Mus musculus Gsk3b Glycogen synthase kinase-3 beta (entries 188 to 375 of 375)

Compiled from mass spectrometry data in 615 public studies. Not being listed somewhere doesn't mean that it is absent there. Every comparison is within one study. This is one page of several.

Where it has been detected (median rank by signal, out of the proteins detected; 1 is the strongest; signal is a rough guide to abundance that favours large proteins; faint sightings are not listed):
- CD8+ T cells — no. 2800 of 6600 (13 studies, middle half 2400 to 3100)
- testis — no. 3000 of 7800 (4 studies, 2400 to 5100)
- spermatogonia — no. 2600 of 5900 (2 studies, 2300 to 3000)
- small intestine — no. 2700 of 6000 (2 studies, 2500 to 2800)
- large intestine — no. 2900 of 7300 (1 study)
- CLU177 cells — no. 2200 of 4100 (1 study)
- intestinal organoids — no. 2500 of 5300 (2 studies, 2300 to 2800)
- macrophages — no. 2500 of 5500 (2 studies, 2300 to 2800)
- RAW264.7 cells (Mus musculus with Streptococcus suis) — no. 1800 of 2800 (1 study)
- intestinal epithelial cells — no. 3000 of 7300 (1 study)
- bone marrow-derived dendritic cells — no. 2000 of 3200 (1 study)
- spleen B cells — no. 2700 of 5900 (2 studies, 2500 to 2900)
- brain endothelial cells — no. 2600 of 5500 (3 studies, 2200 to 3100)
- kidney medullary cells — no. 2300 of 4200 (1 study)
- Hepa 1-6 cells — no. 3100 of 7800 (1 study)
- IMG microglial cells — no. 3100 of 7700 (2 studies, 3100 to 3200)
- spinal cord macrophages — no. 3200 of 8400 (1 study)
- CD4+ T cells — no. 3000 of 7100 (6 studies, 1700 to 4700)
- bone marrow neutrophils — no. 2300 of 4000 (3 studies, 1600 to 2400)
- brown adipose tissue — no. 2700 of 5600 (6 studies, 1900 to 4000)
- gonadal adipose tissue — no. 2900 of 6400 (1 study)
- spleen T cells — no. 2100 of 3300 (1 study)
- bone marrow inflammatory monocytes — no. 3000 of 6700 (1 study)
- embryonic stem cells — no. 2600 of 5000 (21 studies, middle half 2200 to 2700)
- kidney — no. 2800 of 5800 (16 studies, middle half 2400 to 3200)
- Th17 cells — no. 2100 of 3100 (1 study)
- reprogrammed hepatocytes — no. 2300 of 3800 (1 study)
- ML-1 cells — no. 3200 of 7000 (1 study)
- bone marrow monocytes — no. 2500 of 4100 (1 study)
- forepaw — no. 2300 of 3500 (1 study)
- gastruloids — no. 2800 of 5000 (1 study)
- pancreatic cancer cells — no. 3300 of 7100 (1 study)
- embryo — no. 2900 of 5400 (2 studies, 2500 to 3200)
- J774A.1 cells — no. 3000 of 5900 (1 study)
- activated B cells — no. 3500 of 7800 (2 studies, 3200 to 3800)
- microglia — no. 3100 of 6100 (8 studies, middle half 2800 to 3400)
- small intestine epithelium — no. 2600 of 4200 (2 studies, 2500 to 2700)
- mast cells — no. 3300 of 6600 (1 study)
- bone marrow pro/pre-B cells — no. 2600 of 4200 (1 study)
- Paneth cells — no. 2800 of 4600 (1 study)
- kidney tubules — no. 3200 of 6100 (2 studies)
- Paneth cells (Mus musculus with Salmonella enterica) — no. 2800 of 4600 (1 study)
- naive CD8+ T cells — no. 2800 of 4700 (2 studies, 2300 to 3400)
- subcutaneous white adipose tissue — no. 3200 of 6100 (3 studies, 2100 to 3900)
- Th2 cells — no. 3500 of 7200 (2 studies, 3000 to 4100)
- sublingual gland — no. 2600 of 3900 (1 study)
- colon epithelium (Mus musculus with Citrobacter rodentium) — no. 3300 of 6300 (1 study)
- submandibular gland — no. 2600 of 3900 (1 study)
- blood myeloid cells — no. 3300 of 6000 (1 study)
- B cells — no. 3500 of 6800 (2 studies, 3100 to 4000)
- liver-recruited macrophages — no. 2900 of 4600 (1 study)
- hepatoma cells — no. 4000 of 8600 (1 study)
- liver — no. 3300 of 5700 (44 studies, middle half 2700 to 3500)
- femur — no. 3500 of 6200 (1 study)
- CGR8 cells — no. 3400 of 6000 (1 study)
- forearm bone — no. 3500 of 6400 (1 study)
- lung adenocarcinoma cells — no. 3300 of 5500 (1 study)
- activated CD4+ T cells — no. 3100 of 4800 (1 study)
- round spermatids — no. 3500 of 6100 (2 studies, 3200 to 3800)
- Hoxb8 progenitor cells — no. 3100 of 4800 (1 study)
- MH22a cells — no. 3600 of 6300 (1 study)
- marginal zone B cells — no. 3300 of 4900 (1 study)
- splenic marginal zone B cells — no. 3300 of 4900 (1 study)
- mini-oocytes — no. 3700 of 6000 (1 study)
- hematopoietic progenitor cells — no. 3900 of 6600 (1 study)
- N9 microglia — no. 4000 of 6300 (1 study)
- pelvis — no. 4000 of 6100 (1 study)
- hepatocytes — no. 4700 of 7700 (2 studies, 4500 to 4900)
- mammary xenograft tumor (Homo sapiens with Mus musculus) — no. 5300 of 8100 (1 study)

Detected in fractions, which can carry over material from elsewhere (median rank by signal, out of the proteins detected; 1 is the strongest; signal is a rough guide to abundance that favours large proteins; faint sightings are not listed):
- cortical neuron neurites, neurites — no. 340 of 4500 (1 study)
- frontal cortex, synaptosomes — no. 370 of 3000 (1 study)
- striatum synaptosomes, synaptosomes — no. 390 of 2500 (1 study)
- T-cell blasts, T-cell immunological synaptosomes — no. 480 of 3300 (1 study)
- brain, synaptoneurosomes — no. 590 of 4300 (1 study)
- cortical neuron soma, soma — no. 720 of 5800 (1 study)
- cerebral cortex, synaptoneurosomes — no. 870 of 8600 (1 study)
- inferior colliculus, synaptosome-enriched P2 fraction — no. 660 of 4700 (1 study)
- heart left ventricle, soluble fraction — no. 770 of 5500 (1 study)
- cerebral cortex, cytosol — no. 950 of 8200 (1 study)
- hippocampus, cytosol — no. 930 of 7800 (1 study)
- T-cell blasts, exosomes — no. 610 of 3100 (1 study)
- hippocampus, synaptic membranes — no. 630 of 2900 (1 study)
- retina, membranes — no. 810 of 4200 (1 study)
- hippocampus, synaptosomes — no. 920 of 4900 (4 studies, 450 to 1200)
- cortical neurons, membranes — no. 600 of 2100 (1 study)
- hippocampus, P2 membrane fraction — no. 720 of 2900 (1 study)
- prefrontal cortex, synaptic membranes — no. 740 of 3100 (1 study)
- dermal microvascular endothelial cells, extracellular vesicles — no. 810 of 3300 (1 study)
- brain, membranes — no. 910 of 3900 (3 studies, 850 to 930)
- liver, extracellular matrix — no. 780 of 2800 (1 study)
- cerebral cortex, synaptosomes — no. 1200 of 6400 (2 studies, 1100 to 1300)
- striatum, synaptic membranes — no. 850 of 3000 (1 study)
- small intestinal epithelial cells, cytosol — no. 1100 of 4900 (1 study)
- brain microvessels, microvascular fragments — no. 1600 of 9100 (1 study)
- GT1-7 cells, mitochondria — no. 970 of 3400 (1 study)
- lung, nuclear extract — no. 1400 of 7400 (1 study)
- striatum, synaptosomes — no. 1600 of 7800 (1 study)
- mesothelial cells, cytosol — no. 1200 of 4200 (1 study)
- C2C12 cells, cytoplasm — no. 1600 of 6900 (1 study)
- bone marrow neutrophils, neutrophil extracellular traps — no. 1400 of 4600 (1 study)
- bone marrow, cytoplasm — no. 2200 of 8000 (1 study)

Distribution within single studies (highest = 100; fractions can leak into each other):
- brain 100, kidney 30, liver 26
- thymus 100, spleen 48
- blastocyst 100, morula 71, 8-cell embryo 69, late 2-cell embryo 46, down to late 1-cell embryo 39
- brain 100, kidney 29, liver 26
- brain 100, small intestine 26, bone marrow 25, spleen 25, down to liver 9
- dorsal root ganglion 100, dorsal spinal cord 97, sciatic nerve 72, paw skin 45
- fractions of 4T1 cells: small extracellular vesicles 100, large extracellular vesicles 70, blebbisomes 53, 2800 g pellet 26, down to motile vesicles 19

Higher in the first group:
- trametinib plus nintedanib (3 days) vs untreated, in secreted proteins in concentrated culture supernatant of mouse 9091 pancreatic cancer cells: 2× (n=3)
- trametinib plus nintedanib (7 days) vs untreated, in secreted proteins in concentrated culture supernatant of mouse 9091 pancreatic cancer cells: 1.8× (n=3)
- 120 h vs 0 h, in mouse embryonic stem cell-derived gastruloids: 1.5× (n=3)
- 96 h vs 0 h, in mouse embryonic stem cell-derived gastruloids: 1.6× (n=3)
- Slc33a1 knockout with empty vector vs Slc33a1 cDNA add-back, in Slc33a1 knockout KPK mouse lung cancer cells: 1.4× (n=3)
- hepatocyte Tsc1 knockout with RagA GTP vs wild type, in livers of adult female mice after 24 h fasting: 1.4× (n=4)
- liver-specific Lonp1 knockout vs wild type, in liver of mice: 1.6× (n=3)
- hepatocyte-specific Atg7 knockout vs control, in cytoplasmic fraction of livers from 3-month-old C57BL/6 mice: 2.2×
- hepatocyte Atg7 knockout with p62 S351A vs control, in cytoplasmic fraction of livers from 3-month-old C57BL/6 mice: 2×
- IL-4 and IL-33 vs untreated, in cultured primary mouse mast cells: 1.6× (n=4)
- IgE, IL-4 and IL-33 vs untreated, in cultured primary mouse mast cells: 1.8× (n=4)
- E15.5 vs E14, in neocortex lysate of CD-1 mice: 1.5× (n=3)

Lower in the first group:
- quizartinib (24 h) vs untreated, in mouse Ba/F3 cells expressing FLT3-ITD with the insertion in the juxtamembrane domain: 1.8× (n=4)
- quizartinib (24 h) vs untreated, in mouse Ba/F3 cells expressing FLT3-ITD with the insertion in the tyrosine kinase domain: 1.6× (n=4)
- mTOR inhibitor (5 days) vs normal E4.5, in single pre-implantation mouse embryos: 1.7× (n=4)
- wild-type C. rodentium-attached cells (6 dpi) vs uninfected, in EpCAM+ colonic epithelial cells sorted from distal colon of C57BL/6 mice: 1.4× (n=3)
- CRM12 C. rodentium-attached cells (6 dpi) vs uninfected, in EpCAM+ colonic epithelial cells sorted from distal colon of C57BL/6 mice: 1.4× (n=3)
- CYLD-deficient vs wild-type, day 3 of reprogramming, in mouse embryonic fibroblasts and early iPSC colonies during reprogramming with Yamanaka factors: 1.7× (n=3)
- CYLD-deficient vs wild-type, day 4 of reprogramming, in mouse embryonic fibroblasts and early iPSC colonies during reprogramming with Yamanaka factors: 2× (n=3)
- mTOR inhibitor (48 h) vs untreated, in mouse E14 embryonic stem cells: 1.6× (n=3)
- NPLC0393 vs no NPLC0393, both with CCl4, in liver of male C57BL/6 mice: 1.3× (n=3)
- p62 T352A knock-in vs p62 wild type, both with hepatocyte Atg7 knockout, in cytoplasmic fraction of livers from 3-month-old C57BL/6 mice: 1.8×
- Mettl9 knockout vs wild type, in neural stem cells differentiated in culture from mouse E14 embryonic stem cells: 1.5× (n=3)
- valinomycin vs vehicle, in mouse NIH-3T3 fibroblasts: 1.6× (n=3)
- cycloheximide vs control, in mouse NIH/3T3 fibroblasts: 2× (n=4)
- postnatal day 15 vs day 10, in oocytes isolated from mouse ovaries: 2.4× (n=6)
- zygotene vs leptotene spermatocytes, in sorted male germ cells from mouse testis: 1.5× (n=3)
- early pachytene vs zygotene spermatocytes, in sorted male germ cells from mouse testis: 1.6× (n=3)
- corneal abrasion (18 h) vs basal, in Pax6+/+ mice, in tears of adult female mice: 1.6× (n=5)

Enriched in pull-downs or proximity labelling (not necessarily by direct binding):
- anti-EZH2 pull-down vs IgG control, in immunoprecipitates from the cytoplasmic fraction of mouse B16 melanoma cells: quantified only in EZH2 IP (n=3)
- anti-beta-catenin pull-down vs IgG control pull-down, in wild-type cells, in BCR-ABL1 transformed mouse pre-B leukemia cells expressing Ikzf1 and Ikzf3 (non-targeting control CRISPR), anti-beta-catenin pull-downs vs BCR-ABL1 transformed mouse pre-B leukemia cells expressing Ikzf1 and Ikzf3 (non-targeting control CRISPR), anti-IgG control pull-downs: quantified only in WT beta-catenin IP (n=3)
- anti-beta-catenin pull-down vs IgG control pull-down, in Ikzf1/Ikzf3 knockout cells, in BCR-ABL1 transformed mouse pre-B leukemia cells with Ikzf1 and Ikzf3 dual CRISPR knockout, anti-beta-catenin pull-downs vs BCR-ABL1 transformed mouse pre-B leukemia cells with Ikzf1 and Ikzf3 dual CRISPR knockout, anti-IgG control pull-downs: quantified only in KO beta-catenin IP (n=3)
- anti-beta-catenin pull-down vs control IgG, in immunoprecipitates from BCR-ABL1-transformed mouse pre-B leukemia cells with inducible beta-catenin stabilization: quantified only in beta-catenin IP (n=3)
- PKA phospho-substrate antibody pull-down vs IgG control, in anti-PKA phospho-substrate (RRXS/T) pull-downs from wild-type mouse brain: quantified only in PKA substrate IP (n=4)
- Myc-BirA*-TRIM67 deltaRING pull-down vs Myc-BirA* alone, in streptavidin pull-downs of biotinylated proteins from cultured mouse embryonic cortical neurons: 2.2× (n=2)
- Advillin-Cre TurboID vs Cre-negative control, both given biotin water, in streptavidin pull-downs from plantar paw skin of adult mice fed biotin water: quantified only in TurboID peripheral terminals (n=9)
- APEX2 labeling vs APEX2-negative control, in streptavidin pull-downs from striatum of adult mice with APEX2 expressed in dopaminergic neurons: 8.6× (n=4)

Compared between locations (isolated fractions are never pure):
- MoVes vs small EVs, in extracellular vesicles from mouse 4T1 breast cancer cells: 4.6× lower (n=3)
- MoVes vs large EVs, in extracellular vesicles from mouse 4T1 breast cancer cells: 4.3× lower (n=3)
- brain capillary fraction vs whole brain lysate, in Mus musculus: 3.1× lower (n=4)
- isolated brain endothelial cells vs full brain tissue, in Mus musculus: 5× lower (n=4)
- cerebellum vs hippocampus, males, in Mus musculus synaptic membranes: 1.6× lower (n=4)
- BFP-positive vs reporter-negative cells, in FACS-sorted cells from mouse embryonic stem cell-derived gastruloids: 1.5× lower (n=3)
- kidney vs brain, in Mus musculus: 3.3× lower (n=2)
- kidney vs brain, in Mus musculus: 3.5× lower (n=2)
- kidney vs liver, ZT4, in Mus musculus nuclear extract: 1.5× higher (n=3)
- liver vs brain, in Mus musculus: 3.9× lower (n=2)
- lung vs liver, ZT7, in Mus musculus nuclear extract: 2.3× higher (n=3)
- lung vs liver, ZT10, in Mus musculus nuclear extract: 3.2× higher (n=3)
- nucleus vs cytosol, in mouse neural stem cells: 1.6× lower (n=4)
- TIS vs parental cell lysate, in Mus musculus T-cell blasts: 3.8× higher (n=3)
- exosomes vs parental cell lysate, in Mus musculus T-cell blasts: 12× higher (n=3)
- TIS vs parental cell lysate, in Mus musculus T-cell blasts: 19× higher (n=3)
- exosomes vs parental cell lysate, in Mus musculus T-cell blasts: 2.3× higher (n=3)
- thymus vs spleen, in Mus musculus: 1.8× higher (n=3)

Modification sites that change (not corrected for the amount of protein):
- S219 phosphorylation (Q9WV60): JAK2 V617F vs wild-type JAK2, both untreated, in mouse Ba/F3 pro-B cells expressing JAK2: quantified only in V617F untreated (n=4)
- S25 phosphorylation (Q9WV60): insulin stimulation vs no insulin, both untreated, in 3T3-L1 adipocytes differentiated in culture from fibroblasts: 2.6× lower (n=4)
- S389 phosphorylation (Q9WV60): HBSS starvation (1 h) vs fed DMEM, in ULK1-re-expressing cells, in ULK1/ULK2 double knockout mouse embryonic fibroblasts: 2.1× higher (n=5)
- S389 phosphorylation (Q9WV60): pilocarpine-induced status epilepticus vs mock treatment, both 4 h after, diazepam given to both, in hippocampus of adult male C57BL/6N mice: 1.4× higher (n=4)
- S9 phosphorylation (Q9WV60): insulin stimulation vs no insulin, both untreated, in 3T3-L1 adipocytes differentiated in culture from fibroblasts: 7.6× higher (n=4)
- S9 phosphorylation (Q9WV60): insulin (100 nM, 10 min) vs no insulin, in control cells, in mouse 3T3-L1 adipocytes differentiated in culture: 5.7× higher (n=6)
- S9 phosphorylation (Q9WV60): insulin (100 nM, 10 min) vs no insulin, in dexamethasone-treated cells, in mouse 3T3-L1 adipocytes differentiated in culture: 6.2× higher (n=4)
- S9 phosphorylation (Q9WV60): insulin (100 nM, 10 min) vs no insulin, in TNF-treated cells, in mouse 3T3-L1 adipocytes differentiated in culture: 7.9× higher (n=4)
- S9 phosphorylation (Q9WV60): insulin (100 nM, 10 min) vs no insulin, in MPQ-treated cells, in mouse 3T3-L1 adipocytes differentiated in culture: 7× higher (n=4); this study has 2 more such comparisons
- S9 phosphorylation (Q9WV60): JAK2 V617F vs wild-type JAK2, both untreated, in mouse Ba/F3 pro-B cells expressing JAK2: 7× higher (n=4)
- S9 phosphorylation (Q9WV60): EPO vs untreated, wild-type JAK2, in mouse Ba/F3 pro-B cells expressing JAK2: 5.5× higher (n=4)
- S9 phosphorylation (Q9WV60): ruxolitinib and EPO vs EPO alone, wild-type JAK2, in mouse Ba/F3 pro-B cells expressing JAK2: 4.3× lower (n=4)
- S9 phosphorylation (Q9WV60): Ybx1 shRNA knockdown vs non-targeting shRNA, in mouse Ba/F3 pro-B cells expressing JAK2 V617F: quantified only in Ybx1 knockdown (n=4)
- S9 phosphorylation (Q9WV60): HBSS starvation (1 h) vs fed DMEM, in ULK1-re-expressing cells, in ULK1/ULK2 double knockout mouse embryonic fibroblasts: 3.9× lower (n=5)
- S9 phosphorylation (Q9WV60): etoposide (0.5 µM, 4 h) vs untreated, in mouse embryonic stem cells grown in SILAC medium: 1.8× higher (n=2)
- S9 phosphorylation (Q9WV60): 4OHT induction of cRAF-ErT2 (2 h) vs non-induced, both with DMSO, in Erk1-knockout, Erk2-null mouse embryonic stem cells expressing analogue-sensitive Erk2 Q103A and inducible cRAF-ErT2: 2.5× higher (n=3)
- S9 phosphorylation (Q9WV60): 1-NM-PP1 vs DMSO pretreatment, both with 4OHT induction, in Erk1-knockout, Erk2-null mouse embryonic stem cells expressing analogue-sensitive Erk2 Q103A and inducible cRAF-ErT2: 1.9× lower (n=3)
- S9 phosphorylation (Q9WV60): day 3 vs day 1 after plating, Erk1 R84S, in mouse NIH3T3 cell clones stably expressing human Erk1: 2.4× lower (n=3)
- S9 phosphorylation (Q9WV60): BVD-523 vs no inhibitor, wild-type Erk1, day 3, in mouse NIH3T3 cell clones stably expressing human Erk1: 3.6× lower (n=3)
- S9 phosphorylation (Q9WV60): Fgfr2 lacking exon 18 overexpression vs GFP, in mouse NMuMG mammary epithelial cells stably expressing the indicated construct: 1.8× higher (n=4)
- S9+S25 phosphorylation (Q9WV60): TrkC D240A;D242A knock-in vs wild type, in cortex of 4-6 week-old mice: 1.5× higher (n=4)
- S9+S25 phosphorylation (Q9WV60): TrkC D240A;D242A knock-in vs wild type, in hippocampus of 4-week-old mice: 1.6× higher (n=4)
- Y216 phosphorylation (Q9WV60): 72 h of epiblast-like cell induction vs untreated, in mouse embryonic stem cells (E14TG2a) differentiated towards epiblast-like cells: 2.5× higher (n=4)
- Y216 phosphotyrosine (Q9WV60): Fgfr2 lacking exon 18 vs full-length Fgfr2, in mouse NMuMG mammary epithelial cells stably expressing the indicated construct: 2.9× lower (n=3)